# Macaca fascicularis EEF2 – Eukaryotic translation elongation factor 2

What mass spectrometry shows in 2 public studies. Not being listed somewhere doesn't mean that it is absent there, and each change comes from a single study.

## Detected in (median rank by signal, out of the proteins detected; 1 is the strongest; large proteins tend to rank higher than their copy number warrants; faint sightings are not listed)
- liver | no. 150 of 4300 (1 study)
- cerebral cortex | no. 240 of 5300 (1 study)
- spinal cord | no. 250 of 5200 (1 study)